# Phosphoproteome changes in insulin-stimulated mouse 3T3-L1 adipocytes after 2 h BCNU plus auranofin (rows 1–288 of 577)

Differentiated mouse 3T3-L1 adipocytes were pretreated for 2 hours with carmustine (BCNU) and auranofin, or left untreated, and both groups were then stimulated with insulin. BCNU inhibits glutathione reductase and auranofin inhibits thioredoxin reductase, so their combination causes acute oxidative stress. The comparison shows how oxidative stress reshapes insulin-driven phosphorylation.

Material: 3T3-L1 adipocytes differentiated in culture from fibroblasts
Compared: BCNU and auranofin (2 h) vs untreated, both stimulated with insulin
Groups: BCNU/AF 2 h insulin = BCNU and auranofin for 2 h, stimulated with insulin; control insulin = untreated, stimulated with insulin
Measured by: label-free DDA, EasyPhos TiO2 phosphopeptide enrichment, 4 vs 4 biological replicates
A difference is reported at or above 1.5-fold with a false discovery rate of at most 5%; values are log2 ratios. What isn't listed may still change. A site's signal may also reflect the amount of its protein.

Of 9964 phosphorylation sites compared, 384 were higher and 193 lower in “BCNU/AF 2 h insulin” than in “control insulin”.

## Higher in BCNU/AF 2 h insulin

| Symbol | Site | Accession | Name | Log2 fold change | Replicates agreeing |
| --- | --- | --- | --- | --- | --- |
| Mapk14 | Y182 | P47811 | Mitogen-activated protein kinase 14 | +2.9 | 4/4 |
| Htatsf1 | S410 | Q8BGC0 | 17S U2 SnRNP complex component HTATSF1 | +2.9 | 2/2 |
| Mapk14 | T180 | P47811 | Mitogen-activated protein kinase 14 | +2.8 | 4/4 |
| Tom1 | T164 | O88746 | Target of Myb1 membrane trafficking protein | +2.6 | 3/3 |
| Plin1 | S126 | Q8CGN5 | Perilipin-1 | +2.5 | 4/4 |
| Atf7 | T51 | Q8R0S1 | Cyclic AMP-dependent transcription factor ATF-7 | +2.5 | 4/4 |
| Ccar2 | S124 | Q8VDP4 | Cell cycle and apoptosis regulator protein 2 | +2.5 | 4/4 |
| Srrm2 | S2296 | Q8BTI8 | Serine/arginine repetitive matrix protein 2 | +2.4 | 4/4 |
| Rai1 | T1329 | Q61818 | Retinoic acid-induced protein 1 | +2.3 | 2/2 |
| Itpkb | S42 | B2RXC2 | Kinase | +2.3 | 4/4 |
| Map1a | T1717 | Q9QYR6 | Microtubule-associated protein 1A | +2.3 | 4/4 |
| Svil | S220 | Q8K4L3 | Supervillin | +2.3 | 4/4 |
| Tom1 | S160 | O88746 | Target of Myb1 membrane trafficking protein | +2.2 | 4/4 |
| Mdc1 | S732 | Q5PSV9 | Mediator of DNA damage checkpoint protein 1 | +2.2 | 3/3 |
| Cfl2 | S3 | P45591 | Cofilin-2 | +2.2 | 4/4 |
| Tnks1bp1 | S1022 | P58871 | 182 kDa tankyrase-1-binding protein | +2.2 | 4/4 |
| Pom121 | S116 | Q8K3Z9 | Nuclear envelope pore membrane protein POM 121 | +2.1 | 4/4 |
| Srrm2 | S1355 | Q8BTI8 | Serine/arginine repetitive matrix protein 2 | +2.1 | 3/3 |
| Lima1 | S735 | Q9ERG0 | LIM domain and actin-binding protein 1 | +2.1 | 4/4 |
| Rptor | S696 | Q8K4Q0 | Regulatory-associated protein of mTOR | +2.1 | 4/4 |
| Pcm1 | S93 | Q9R0L6 | Pericentriolar material 1 protein | +2.1 | 4/4 |
| Arhgap17 | T734 | Q3UIA2 | Rho GTPase-activating protein 17 | +2.1 | 4/4 |
| Flna | T1750 | Q8BTM8 | Filamin-A | +2.1 | 4/4 |
| Mapk1 | T183 | P63085 | Mitogen-activated protein kinase 1 | +2.1 | 4/4 |
| Tnks1bp1 | T1025 | P58871 | 182 kDa tankyrase-1-binding protein | +2.0 | 4/4 |
| Fasn | S980 | P19096 | Fatty acid synthase | +2.0 | 4/4 |
| Srrm2 | S1774 | Q8BTI8 | Serine/arginine repetitive matrix protein 2 | +2.0 | 3/3 |
| Ahnak | S4906 | E9Q616 | AHNAK nucleoprotein | +2.0 | 3/3 |
| Rps6ka4 | T687 | Q9Z2B9 | Ribosomal protein S6 kinase alpha-4 | +2.0 | 4/4 |
| Akt2 | T309 | Q60823 | RAC-beta serine/threonine-protein kinase | +2.0 | 4/4 |
| Dennd4c | S1221 | A6H8H2 | DENN domain-containing protein 4C | +2.0 | 4/4 |
| Mybbp1a | T14 | Q7TPV4 | Myb-binding protein 1A | +1.9 | 3/3 |
| Tbc1d10b | S693 | Q8BHL3 | TBC1 domain family member 10B | +1.9 | 4/4 |
| Arfgap3 | T459 | Q9D8S3 | ADP-ribosylation factor GTPase-activating protein 3 | +1.9 | 2/2 |
| Sec16a | S2043 | E9QAT4 | Protein transport protein Sec16A | +1.9 | 3/3 |
| Pcm1 | S1280 | Q9R0L6 | Pericentriolar material 1 protein | +1.9 | 4/4 |
| Ahnak2 | T540 | E9PYB0 |  | +1.9 | 4/4 |
| Snx2 | T101 | Q9CWK8 | Sorting nexin-2 | +1.8 | 4/4 |
| Tcea1 | S96 | P10711 | Transcription elongation factor A protein 1 | +1.8 | 3/3 |
| Atf7 | T53 | Q8R0S1 | Cyclic AMP-dependent transcription factor ATF-7 | +1.8 | 4/4 |
| Jun | T62 | P05627 | Transcription factor Jun | +1.8 | 2/2 |
| Fam110c | S278 | Q8VE94 | Protein FAM110C | +1.8 | 4/4 |
| Mideas | T620 | E9Q2I4 | Mitotic deacetylase associated SANT domain protein | +1.7 | 4/4 |
| Sec16a | S558 | E9QAT4 | Protein transport protein Sec16A | +1.7 | 3/3 |
| Gorasp2 | S418 | Q99JX3 | Golgi reassembly-stacking protein 2 | +1.7 | 4/4 |
| Mapk3 | T203 | Q63844 | Mitogen-activated protein kinase 3 | +1.7 | 4/4 |
| Sik3 | S591 | Q6P4S6 | Serine/threonine-protein kinase SIK3 | +1.7 | 3/3 |
| Nup50 | S234 | Q9JIH2 | Nuclear pore complex protein Nup50 | +1.7 | 4/4 |
| Mapk1 | Y185 | P63085 | Mitogen-activated protein kinase 1 | +1.7 | 4/4 |
| Ahnak | S2985 | E9Q616 | AHNAK nucleoprotein | +1.7 | 4/4 |
| Nfib | S264 | P97863 | Nuclear factor 1 | +1.7 | 4/4 |
| Atg16l1 | S287 | Q8C0J2 | Autophagy-related protein 16-1 | +1.7 | 4/4 |
| Mycbp2 | S2707 | Q7TPH6 | E3 ubiquitin-protein ligase MYCBP2 | +1.7 | 4/4 |
| Rab3d | S10 | P35276 | Ras-related protein Rab-3D | +1.7 | 4/4 |
| Gpcpd1 | S427 | Q8C0L9 | Glycerophosphocholine phosphodiesterase GPCPD1 | +1.7 | 4/4 |
| Ncor2 | S1579 | Q9WU42 | Nuclear receptor corepressor 2 | +1.7 | 4/4 |
| Trps1 | S216 | Q925H1 | Zinc finger transcription factor Trps1 | +1.6 | 4/4 |
| Arfgap1 | S155 | Q9EPJ9 | ADP-ribosylation factor GTPase-activating protein 1 | +1.6 | 4/4 |
| Crtc2 | T502 | Q3U182 | CREB-regulated transcription coactivator 2 | +1.6 | 4/4 |
| Crtc2 | S490 | Q3U182 | CREB-regulated transcription coactivator 2 | +1.6 | 4/4 |
| Add3 | T12 | Q9QYB5 | Gamma-adducin | +1.6 | 4/4 |
| Raver1 | T494 | Q9CW46 | Ribonucleoprotein PTB-binding 1 | +1.6 | 4/4 |
| Tbc1d9b | T1099 | Q5SVR0 | TBC1 domain family member 9B | +1.6 | 4/4 |
| Gga2 | S418 | Q6P5E6 | ADP-ribosylation factor-binding protein GGA2 | +1.6 | 4/4 |
| Slmap | S148 | Q3URD3 | Sarcolemmal membrane-associated protein | +1.6 | 4/4 |
| Add3 | S402 | Q9QYB5 | Gamma-adducin | +1.6 | 4/4 |
| Plin1 | S492 | Q8CGN5 | Perilipin-1 | +1.6 | 4/4 |
| Mcm3ap | S531 | Q9WUU9 | Germinal-center associated nuclear protein | +1.6 | 3/3 |
| Map2k1 | S222 | P31938 | Dual specificity mitogen-activated protein kinase kinase 1 | +1.6 | 4/4 |
| Plin1 | S463 | Q8CGN5 | Perilipin-1 | +1.6 | 4/4 |
| Aak1 | S844 | Q3UHJ0 | AP2-associated protein kinase 1 | +1.6 | 4/4 |
| Pi4k2a | S9 | Q2TBE6 | Phosphatidylinositol 4-kinase type 2-alpha | +1.6 | 4/4 |
| Gm27029 | S201 | A2A4P3 | Alanyl-tRNA editing protein Aarsd1 | +1.6 | 4/4 |
| Bet1l | S37 | O35153 | BET1-like protein | +1.6 | 4/4 |
| Mcrip1 | T30 | Q3UGS4 | Mapk-regulated corepressor-interacting protein 1 | +1.5 | 3/3 |
| Nfib | S265 | P97863 | Nuclear factor 1 | +1.5 | 2/2 |
| Pnn | S66 | O35691 | Pinin | +1.5 | 4/4 |
| Plin1 | S130 | Q8CGN5 | Perilipin-1 | +1.5 | 4/4 |
| Srrm2 | S2224 | Q8BTI8 | Serine/arginine repetitive matrix protein 2 | +1.5 | 4/4 |
| Epb41l1 | S540 | Q9Z2H5 | Band 4.1-like protein 1 | +1.5 | 4/4 |
| Znf106 | S470 | O88466 | Zinc finger protein 106 | +1.5 | 4/4 |
| Rbm7 | S136 | Q9CQT2 | RNA-binding protein 7 | +1.5 | 4/4 |
| Tmf1 | S357 | B9EKI3 | TATA element modulatory factor | +1.5 | 2/2 |
| Nbn | S58 | Q9R207 | Nibrin | +1.5 | 3/3 |
| Sash1 | S1011 | P59808 | SAM and SH3 domain-containing protein 1 | +1.5 | 4/4 |
| Pcnp | T139 | Q6P8I4 | PEST proteolytic signal-containing nuclear protein | +1.5 | 4/4 |
| Mapk3 | Y205 | Q63844 | Mitogen-activated protein kinase 3 | +1.5 | 4/4 |
| Sorbs1 | S250 | Q62417 | Sorbin and SH3 domain-containing protein 1 | +1.5 | 3/3 |
| Rps6ka4 | S721 | Q9Z2B9 | Ribosomal protein S6 kinase alpha-4 | +1.4 | 4/4 |
| Kif21a | S855 | Q9QXL2 | Kinesin-like protein KIF21A | +1.4 | 4/4 |
| Tp53bp1 | T434 | P70399 | TP53-binding protein 1 | +1.4 | 3/3 |
| Rbpms | T118 | Q9WVB0 | RNA-binding protein with multiple splicing | +1.4 | 4/4 |
| Strn4 | T377 | P58404 | Striatin-4 | +1.4 | 4/4 |
| Gatad2b | S339 | Q8VHR5 | Transcriptional repressor p66-beta | +1.4 | 4/4 |
| Tulp3 | S167 | O88413 | Tubby-related protein 3 | +1.4 | 2/2 |
| Trip11 | S1961 | E9Q512 | Thyroid hormone receptor interactor 11 | +1.4 | 4/4 |
| Ahdc1 | S1498 and/or T1502 | Q6PAL7 | Transcription factor Gibbin | +1.4 | 4/4 |
| Acaca | S5 | Q5SWU9 | Acetyl-CoA carboxylase 1 | +1.4 | 3/3 |
| Gorasp2 | T225 | Q99JX3 | Golgi reassembly-stacking protein 2 | +1.4 | 4/4 |
| Ugdh | T474 | O70475 | UDP-glucose 6-dehydrogenase | +1.4 | 4/4 |
| Arhgef12 | S190 | Q8R4H2 | Rho guanine nucleotide exchange factor 12 | +1.4 | 4/4 |
| Slc20a2 | S324 | Q80UP8 | Sodium-dependent phosphate transporter 2 | +1.4 | 4/4 |
| Nup188 | S1727 | Q6ZQH8 | Nucleoporin NUP188 | +1.4 | 4/4 |
| Mylk | S1795 | Q6PDN3 | Myosin light chain kinase, smooth muscle | +1.4 | 4/4 |
| Rfx1 | S152 | P48377 | MHC class II regulatory factor RFX1 | +1.4 | 3/3 |
| Dnajc2 | S183 | P54103 | DnaJ homolog subfamily C member 2 | +1.4 | 4/4 |
| Ube4b | S31 | Q9ES00 | Ubiquitin conjugation factor E4 B | +1.4 | 4/4 |
| Hcfc1 | S598 | Q61191 | Host cell factor 1 | +1.4 | 4/4 |
| Numa1 | S1844 | E9Q7G0 | Nuclear mitotic apparatus protein 1 | +1.4 | 4/4 |
| Rgcc | S75 | Q9DBX1 | Regulator of cell cycle RGCC | +1.4 | 2/2 |
| Rps20 | T9 | P60867 | Small ribosomal subunit protein uS10 | +1.4 | 4/4 |
| Mfsd8 | S18 | Q8BH31 | Major facilitator superfamily domain-containing protein 8 | +1.3 | 4/4 |
| Tbc1d5 | S582 | Q80XQ2 | TBC1 domain family member 5 | +1.3 | 4/4 |
| Sin3a | T284 | Q60520 | Paired amphipathic helix protein Sin3a | +1.3 | 3/3 |
| Pus7 | S40 | Q91VU7 | Pseudouridylate synthase 7 homolog | +1.3 | 3/3 |
| Golga3 | S1479 | P55937 | Golgin subfamily A member 3 | +1.3 | 4/4 |
| Kansl3 | S511 and/or S515 | A2RSY1 | KAT8 regulatory NSL complex subunit 3 | +1.3 | 4/4 |
| Rps6ka3 | S375 | P18654 | Ribosomal protein S6 kinase alpha-3 | +1.3 | 4/4 |
| Twf1 | S143 | Q91YR1 | Twinfilin-1 | +1.3 | 4/4 |
| Arhgef1 | S785 | Q61210 | Rho guanine nucleotide exchange factor 1 | +1.3 | 3/3 |
| Wdr62 | S1234 | Q3U3T8 | WD repeat-containing protein 62 | +1.3 | 4/4 |
| Ahnak | S5287 | E9Q616 | AHNAK nucleoprotein | +1.3 | 4/4 |
| Ahnak2 | S907 | F7DBB3 |  | +1.3 | 4/4 |
| Atp7a | S270 | Q64430 | Copper-transporting ATPase 1 | +1.3 | 3/3 |
| Gorasp2 | T222 | Q99JX3 | Golgi reassembly-stacking protein 2 | +1.3 | 4/4 |
| Stmn1 | S25 | P54227 | Stathmin | +1.3 | 4/4 |
| Nedd4 | S309 | P46935 | E3 ubiquitin-protein ligase NEDD4 | +1.3 | 4/4 |
| Cdc27 | S365 | A2A6Q5 | Cell division cycle protein 27 homolog | +1.3 | 4/4 |
| Dync1li1 | T513 | Q8R1Q8 | Cytoplasmic dynein 1 light intermediate chain 1 | +1.3 | 4/4 |
| Rps6ka4 | S347 | Q9Z2B9 | Ribosomal protein S6 kinase alpha-4 | +1.3 | 4/4 |
| Rps6ka4 | S343 | Q9Z2B9 | Ribosomal protein S6 kinase alpha-4 | +1.3 | 4/4 |
| Atp11c | S1123 | Q9QZW0 | Phospholipid-transporting ATPase 11C | +1.3 | 4/4 |
| Spg21 | S304 | Q9CQC8 | Maspardin | +1.3 | 4/4 |
| Mideas | S34 | E9Q2I4 | Mitotic deacetylase associated SANT domain protein | +1.3 | 4/4 |
| Nelfe | S51 | P19426 | Negative elongation factor E | +1.3 | 4/4 |
| Znf503 | S107 | Q7TMA2 | Zinc finger protein 503 | +1.3 | 4/4 |
| Suds3 | T244 | Q8BR65 | Sin3 histone deacetylase corepressor complex component SDS3 | +1.3 | 3/3 |
| Tbc1d2b | S475 | Q3U0J8 | TBC1 domain family member 2B | +1.3 | 3/3 |
| Jpt1 | S87 | P97825 | Jupiter microtubule associated homolog 1 | +1.3 | 4/4 |
| Apbb2 | S123 | Q9DBR4 | Amyloid beta precursor protein binding family B member 2 | +1.3 | 4/4 |
| Dido1 | S657 | Q8C9B9 | Death-inducer obliterator 1 | +1.2 | 4/4 |
| Wiz | S1370 | O88286 | Protein Wiz | +1.2 | 4/4 |
| Fbxo42 | S365 | Q6PDJ6 | F-box only protein 42 | +1.2 | 4/4 |
| Cux1 | S1199 and/or S1200 | H3BK24 | Homeobox protein cut-like | +1.2 | 3/3 |

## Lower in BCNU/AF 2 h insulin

| Gene | Residue | Protein id | Description | Log2 fold change | Replicates agreeing |
| --- | --- | --- | --- | --- | --- |
| Srrm2 | S453 | Q8BTI8 | Serine/arginine repetitive matrix protein 2 | -3.7 | 3/3 |
| Eif4b | S424 | Q8BGD9 | Eukaryotic translation initiation factor 4B | -3.6 | 3/3 |
| Hspa12b | S46 | Q9CZJ2 | Heat shock 70 kDa protein 12B | -3.0 | 2/2 |
| Rasa3 | S830 | Q60790 | Ras GTPase-activating protein 3 | -2.8 | 2/2 |
| Rbms2 | T38 | Q8VC70 | RNA-binding motif, single-stranded-interacting protein 2 | -2.2 | 4/4 |
| Trafd1 | S450 | Q3UDK1 | TRAF-type zinc finger domain-containing protein 1 | -2.1 | 2/2 |
| Palm | T145 | Q9Z0P4 | Paralemmin-1 | -1.9 | 4/4 |
| Eif4g1 | T212 | Q6NZJ6 | Eukaryotic translation initiation factor 4 gamma 1 | -1.8 | 4/4 |
| Tfeb | S108 | Q9R210 | Transcription factor EB | -1.8 | 4/4 |
| Sh3pxd2a | S405 | O89032 | SH3 and PX domain-containing protein 2A | -1.8 | 4/4 |
| Txnl1 | S113 | Q8CDN6 | Thioredoxin-like protein 1 | -1.8 | 4/4 |
| Tbc1d10b | T136 | Q8BHL3 | TBC1 domain family member 10B | -1.7 | 3/3 |
| Deptor | S244 | Q570Y9 | DEP domain-containing mTOR-interacting protein | -1.7 | 4/4 |
| Jcad | S1248 | Q5DTX6 | Junctional cadherin 5-associated protein | -1.6 | 2/2 |
| Irs2 | S1257 | P81122 | Insulin receptor substrate 2 | -1.6 | 3/3 |
| Supt6h | T1539 | Q62383 | Transcription elongation factor SPT6 | -1.6 | 2/2 |
| Macf1 | S3085 | B1ARU4 | Microtubule-actin cross-linking factor 1 | -1.6 | 4/4 |
| Zcchc8 | T474 and/or T482 | Q9CYA6 | Zinc finger CCHC domain-containing protein 8 | -1.5 | 4/4 |
| Tfeb | S113 | Q9R210 | Transcription factor EB | -1.5 | 4/4 |
| Strap | T345 | Q9Z1Z2 | Serine-threonine kinase receptor-associated protein | -1.5 | 3/3 |
| Mical3 | S1153 | Q8CJ19 | [F-actin]-monooxygenase MICAL3 | -1.5 | 4/4 |
| Epb41l1 | S546 | Q9Z2H5 | Band 4.1-like protein 1 | -1.5 | 4/4 |
| Jpt2 | S97 | Q6PGH2 | Jupiter microtubule associated homolog 2 | -1.4 | 4/4 |
| Sh3pxd2a | S1034 | O89032 | SH3 and PX domain-containing protein 2A | -1.4 | 4/4 |
| Ranbp2 | S1098 | Q9ERU9 | E3 SUMO-protein ligase RanBP2 | -1.4 | 4/4 |
| Sh3pxd2a | S420 | O89032 | SH3 and PX domain-containing protein 2A | -1.4 | 4/4 |
| Dock7 | S2119 | Q8R1A4 | Dedicator of cytokinesis protein 7 | -1.4 | 3/3 |
| Nupr1 | S58 | Q9WTK0 | Nuclear protein 1 | -1.4 | 4/4 |
| Enah | T721 | Q03173 | Protein enabled homolog | -1.4 | 2/2 |
| Sipa1l1 | S1149 | Q8C0T5 | Signal-induced proliferation-associated 1-like protein 1 | -1.4 | 3/3 |
| Rapgef2 | S1079 | Q8CHG7 | Rap guanine nucleotide exchange factor 2 | -1.4 | 2/2 |
| Agfg1 | T177 | Q8K2K6 | Arf-GAP domain and FG repeat-containing protein 1 | -1.3 | 4/4 |
| Ubxn6 | S36 | Q99PL6 | UBX domain-containing protein 6 | -1.3 | 4/4 |
| Sos1 | S1082 | Q62245 | Son of sevenless homolog 1 | -1.3 | 4/4 |
| Sipa1l1 | S1234 | Q8C0T5 | Signal-induced proliferation-associated 1-like protein 1 | -1.3 | 3/3 |
| Lemd2 | S149 | Q6DVA0 | LEM domain-containing protein 2 | -1.3 | 4/4 |
| Triobp | S1603 | Q99KW3 | TRIO and F-actin-binding protein | -1.3 | 3/3 |
| Anapc4 | S777 | Q91W96 | Anaphase-promoting complex subunit 4 | -1.2 | 4/4 |
| Eif4ebp2 | S2 | P70445 | Eukaryotic translation initiation factor 4E-binding protein 2 | -1.2 | 3/3 |
| Irs2 | S635 | P81122 | Insulin receptor substrate 2 | -1.2 | 4/4 |
| Wwp2 | S211 | Q9DBH0 | NEDD4-like E3 ubiquitin-protein ligase WWP2 | -1.2 | 3/3 |
| Mink1 | S746 | Q9JM52 | Misshapen-like kinase 1 | -1.2 | 4/4 |
| Mitf | S414 | Q08874 | Microphthalmia-associated transcription factor | -1.2 | 4/4 |
| Itsn1 | S979 | Q9Z0R4 | Intersectin-1 | -1.2 | 4/4 |
| Rabgef1 | S124 | Q9JM13 | Rab5 GDP/GTP exchange factor | -1.2 | 4/4 |
| Arhgef40 | S959 | Q3UPH7 | Rho guanine nucleotide exchange factor 40 | -1.2 | 4/4 |
| Bag3 | S270 | Q9JLV1 | BAG family molecular chaperone regulator 3 | -1.2 | 4/4 |
| Bag3 | S274 | Q9JLV1 | BAG family molecular chaperone regulator 3 | -1.2 | 4/4 |
| Arhgdia | S47 | Q99PT1 | Rho GDP-dissociation inhibitor 1 | -1.1 | 3/3 |
| Tsc22d4 | T223 | Q9EQN3 | TSC22 domain family protein 4 | -1.1 | 4/4 |
| Mrc2 | S1452 | Q64449 | C-type mannose receptor 2 | -1.1 | 2/2 |
| Dop1b | S1167 | Q3UHQ6 | Protein DOP1B | -1.1 | 4/4 |
| Atat1 | S315 | Q8K341 | Alpha-tubulin N-acetyltransferase 1 | -1.1 | 4/4 |
| Pde3b | S539 | Q61409 | cGMP-inhibited 3',5'-cyclic phosphodiesterase 3B | -1.1 | 3/3 |
| Dennd4a | S732 | E9Q8V6 | DENN domain containing 4A | -1.1 | 4/4 |
| Rrm2 | S20 | P11157 | Ribonucleoside-diphosphate reductase subunit M2 | -1.1 | 4/4 |
| Tbc1d4 | S573 | Q8BYJ6 | TBC1 domain family member 4 | -1.1 | 3/3 |
| Mapk6 | S683 and/or S687 | Q61532 | Mitogen-activated protein kinase 6 | -1.1 | 3/3 |
| Maf1 | S75 | Q9D0U6 | Repressor of RNA polymerase III transcription MAF1 homolog | -1.1 | 3/3 |
| Ahnak | S5099 | E9Q616 | AHNAK nucleoprotein | -1.1 | 4/4 |
| Tanc1 | S1665 | Q0VGY8 | Protein TANC1 | -1.1 | 2/2 |
| Septin9 | T143 | Q80UG5 | Septin-9 | -1.1 | 4/4 |
| Map1a | S2230 | Q9QYR6 | Microtubule-associated protein 1A | -1.1 | 4/4 |
| Baiap2 | S337 | Q8BKX1 | BAR/IMD domain-containing adapter protein 2 | -1.1 | 4/4 |
| Bltp3a | S430 | B2KF50 | Bridge-like lipid transfer protein family member 3A | -1.1 | 4/4 |
| Tsc22d4 | T183 | Q9EQN3 | TSC22 domain family protein 4 | -1.1 | 3/3 |
| Tfeb | S73 | Q9R210 | Transcription factor EB | -1.0 | 2/2 |
| Tfeb | S331 | Q9R210 | Transcription factor EB | -1.0 | 4/4 |
| Gabpb2 | S218 | P81069 | GA-binding protein subunit beta-2 | -1.0 | 4/4 |
| Radil | S248 | Q69Z89 | Ras-associating and dilute domain-containing protein | -1.0 | 3/3 |
| Akap13 | S1895 | E9Q394 | A-kinase anchor protein 13 | -1.0 | 4/4 |
| Glcci1 | T340 | Q8K3I9 | Glucocorticoid-induced transcript 1 protein | -1.0 | 4/4 |
| Dennd5a | S1085 | Q6PAL8 | DENN domain-containing protein 5A | -1.0 | 4/4 |
| Arhgap29 | S1040 | Q8CGF1 | Rho GTPase-activating protein 29 | -1.0 | 4/4 |
| Sipa1l2 | S1082 | Q80TE4 | Signal-induced proliferation-associated 1-like protein 2 | -1.0 | 4/4 |
| Mtmr14 | S528 | Q8VEL2 | Phosphatidylinositol-3,5-bisphosphate 3-phosphatase MTMR14 | -1.0 | 3/3 |
| Glcci1 | S139 | Q8K3I9 | Glucocorticoid-induced transcript 1 protein | -1.0 | 4/4 |
| Ttf2 | S119 | Q5NC05 | Transcription termination factor 2 | -1.0 | 3/3 |
| Irs2 | S1266 | P81122 | Insulin receptor substrate 2 | -1.0 | 4/4 |
| Stk11ip | S444 | Q3TAA7 | Serine/threonine-protein kinase 11-interacting protein | -1.0 | 3/3 |
| Map3k11 | S525 | Q80XI6 | Mitogen-activated protein kinase kinase kinase 11 | -1.0 | 3/3 |
| Arhgef11 | S251 | E9Q0A3 | Rho guanine nucleotide exchange factor 11 | -1.0 | 3/3 |
| Foxo3 | S283 | Q9WVH4 | Forkhead box protein O3 | -1.0 | 4/4 |
| Smg9 | S32 | Q9DB90 | Nonsense-mediated mRNA decay factor SMG9 | -1.0 | 4/4 |
| Sh2b2 | S106 | Q9JID9 | SH2B adapter protein 2 | -1.0 | 4/4 |
| Sowahc | S205 | Q8C0J6 | Ankyrin repeat domain-containing protein SOWAHC | -1.0 | 4/4 |
| Dennd5a | T1079 | Q6PAL8 | DENN domain-containing protein 5A | -1.0 | 3/3 |
| Pikfyve | S1753 | Q9Z1T6 | 1-phosphatidylinositol 3-phosphate 5-kinase | -1.0 | 4/4 |
| Cdk13 | S526 | Q69ZA1 | Cyclin-dependent kinase 13 | -1.0 | 3/3 |
| Atxn2 | T710 | O70305 | Ataxin-2 | -1.0 | 4/4 |
| Anln | S637 | Q8K298 | Anillin | -0.9 | 4/4 |
| Eef2k | S70 | O08796 | Eukaryotic elongation factor 2 kinase | -0.9 | 4/4 |
| Sh2b2 | S130 | Q9JID9 | SH2B adapter protein 2 | -0.9 | 4/4 |
| Rnf214 | S511 | Q8BFU3 | RING finger protein 214 | -0.9 | 3/3 |
| Arhgap29 | S937 | Q8CGF1 | Rho GTPase-activating protein 29 | -0.9 | 4/4 |
| Lmod1 | S550 | Q8BVA4 | Leiomodin-1 | -0.9 | 2/2 |
| Maco1 | S305 | Q7TQE6 | Macoilin | -0.9 | 4/4 |
| Dnm1l | S529 | Q8K1M6 | Dynamin-1-like protein | -0.9 | 4/4 |
| Erc1 | S21 | Q99MI1 | ELKS/Rab6-interacting/CAST family member 1 | -0.9 | 4/4 |
| Irs1 | T304 | P35569 | Insulin receptor substrate 1 | -0.9 | 2/2 |
| Araf | S255 | P04627 | Serine/threonine-protein kinase A-Raf | -0.9 | 4/4 |
| Irf3 | S123 | P70671 | Interferon regulatory factor 3 | -0.9 | 3/3 |
| Prrc2a | T782 | Q7TSC1 | Protein PRRC2A | -0.9 | 4/4 |
| Ahnak | S5378 | E9Q616 | AHNAK nucleoprotein | -0.9 | 4/4 |
| Ksr1 | S320 | Q61097 | Kinase suppressor of Ras 1 | -0.9 | 4/4 |
| Sipa1l1 | S1181 | Q8C0T5 | Signal-induced proliferation-associated 1-like protein 1 | -0.9 | 4/4 |
| Map4 | S1046 | P27546 | Microtubule-associated protein 4 | -0.9 | 4/4 |
| Vim | S39 | P20152 | Vimentin | -0.9 | 4/4 |
| Stk11ip | S447 | Q3TAA7 | Serine/threonine-protein kinase 11-interacting protein | -0.9 | 3/3 |
| Scara5 | S18 | Q8K299 | Scavenger receptor class A member 5 | -0.9 | 3/3 |
| Eif4ebp2 | S65 | P70445 | Eukaryotic translation initiation factor 4E-binding protein 2 | -0.9 | 4/4 |
| Pde3b | S296 | Q61409 | cGMP-inhibited 3',5'-cyclic phosphodiesterase 3B | -0.9 | 4/4 |
| Wdr59 | S603 | Q8C0M0 | GATOR2 complex protein WDR59 | -0.9 | 4/4 |
| Afdn | S1172 | Q9QZQ1 | Afadin | -0.9 | 4/4 |
| Cald1 | S248 | Q8VCQ8 | Caldesmon 1 | -0.9 | 3/3 |
| Ulk1 | S450 | O70405 | Serine/threonine-protein kinase ULK1 | -0.9 | 4/4 |
| Rbms2 | S41 | Q8VC70 | RNA-binding motif, single-stranded-interacting protein 2 | -0.8 | 3/3 |
| Plec | S4620 | Q9QXS1 | Plectin | -0.8 | 4/4 |
| Cdc42ep4 | S64 | Q9JM96 | Cdc42 effector protein 4 | -0.8 | 4/4 |
| Tbc1d10b | S129 | Q8BHL3 | TBC1 domain family member 10B | -0.8 | 3/3 |
| Atxn2 | S593 | O70305 | Ataxin-2 | -0.8 | 4/4 |
| Phldb1 | S976 | Q6PDH0 | Pleckstrin homology-like domain family B member 1 | -0.8 | 3/3 |
| Hbs1l | S63 | Q69ZS7 | HBS1-like protein | -0.8 | 4/4 |
| Ankib1 | S886 | Q6ZPS6 | Ankyrin repeat and IBR domain-containing protein 1 | -0.8 | 2/2 |
| Lyst | S195 | P97412 | Lysosomal-trafficking regulator | -0.8 | 4/4 |
| Sra1 | S48 | Q80VJ2 | Steroid receptor RNA activator 1 | -0.8 | 4/4 |
| Zc3h12a | S394 | Q5D1E7 | Endoribonuclease ZC3H12A | -0.8 | 4/4 |
| Arpp19 | S62 | P56212 | cAMP-regulated phosphoprotein 19 | -0.8 | 4/4 |
| Arhgef17 | S906 | Q80U35 | Rho guanine nucleotide exchange factor 17 | -0.8 | 4/4 |
| Fubp3 | S566 | A2AJ72 | Far upstream element (FUSE) binding protein 3 | -0.8 | 4/4 |
| Eif4g1 | S1196 | Q6NZJ6 | Eukaryotic translation initiation factor 4 gamma 1 | -0.8 | 3/3 |
| Pym1 | S138 | Q8CHP5 | Partner of Y14 and mago | -0.8 | 4/4 |
| Srrm2 | S1058 | Q8BTI8 | Serine/arginine repetitive matrix protein 2 | -0.8 | 3/3 |
| Ric8a | S501 | Q3TIR3 | Chaperone Ric-8A | -0.8 | 4/4 |
| Eif3a | S584 | P23116 | Eukaryotic translation initiation factor 3 subunit A | -0.8 | 4/4 |
| Eif4g2 | T507 | Q62448 | Eukaryotic translation initiation factor 4 gamma 2 | -0.8 | 4/4 |
| Tbc1d4 | S576 | Q8BYJ6 | TBC1 domain family member 4 | -0.8 | 3/3 |
| Mtus1 | S1204 | Q5HZI1 | Microtubule-associated tumor suppressor 1 homolog | -0.8 | 3/3 |
| Osbpl11 | S186 | Q8CI95 | Oxysterol-binding protein-related protein 11 | -0.8 | 4/4 |
| Akt2 | S126 | Q60823 | RAC-beta serine/threonine-protein kinase | -0.8 | 4/4 |
| Srrm2 | T2268 | Q8BTI8 | Serine/arginine repetitive matrix protein 2 | -0.8 | 4/4 |
| Prrc2c | T2625 | Q3TLH4 | Protein PRRC2C | -0.8 | 4/4 |
| Mprip | S992 | P97434 | Myosin phosphatase Rho-interacting protein | -0.8 | 4/4 |
| Stx12 | S142 | Q9ER00 | Syntaxin-12 | -0.8 | 4/4 |

Among the strongest increases are those on the activation loop of p38 MAPK (Mapk14 Y182 and T180), and its target ATF7 also rises, which marks stress-kinase activation. Phosphorylation also shifts on regulators of mTOR signalling and translation, with Rptor S696 up and Deptor S244, Eif4b S424 and Eif4g1 T212 down. TFEB S108 and S113 also fall.